Title: Plasma metabolites and lipids in postmenopausal women with versus without depressive symptoms

Fasting plasma was compared between postmenopausal women with and without depressive symptoms, as scored by the Beck Depression Inventory. A targeted triple-quadrupole LC-MS panel measured phospholipids, amino acids, nucleosides, acylcarnitines, organic acids and oxylipins. The design is cross-sectional and symptom-based rather than a clinical diagnosis of depression.

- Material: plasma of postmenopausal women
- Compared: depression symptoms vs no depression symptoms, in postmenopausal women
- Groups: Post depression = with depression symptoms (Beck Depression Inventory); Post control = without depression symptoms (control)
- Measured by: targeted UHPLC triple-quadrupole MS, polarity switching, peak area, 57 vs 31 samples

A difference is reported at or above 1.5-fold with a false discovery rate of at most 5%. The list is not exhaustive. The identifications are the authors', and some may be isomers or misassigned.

Of 118 compounds tested, 2 were higher and 8 lower in “Post depression” than in “Post control”.

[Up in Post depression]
Compound	Fold	Consistent replicates
SM 42:2;O2	2.6x	41/45
Dimethylglycine	1.5x	49/57

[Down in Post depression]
Metabolite	Fold	Consistent replicates
Guanosine	2.7x	56/57
Adenosine	2.4x	56/57
Proline	2.1x	54/57
9-HETE	2x	39/49
Malic acid	1.7x	22/26
14,15-DHET	1.6x	47/56
Lysine	1.6x	50/57
20-Carboxy-arachidonic acid	1.5x	42/55

The purine nucleosides guanosine and adenosine are both lower by more than twofold in women with symptoms, as is proline, and lysine is also lower, while dimethylglycine is higher. Because this is an observational comparison, factors such as body weight or diet that travel with depressive symptoms may contribute.